N-Linoleoyltaurine

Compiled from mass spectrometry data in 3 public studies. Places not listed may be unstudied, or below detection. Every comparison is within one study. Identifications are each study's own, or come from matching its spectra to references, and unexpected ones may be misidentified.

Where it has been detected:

- blood plasma (Mus musculus) — 2 studies
- blood serum (Homo sapiens) — 1 study
- feces (Mus musculus) — 1 study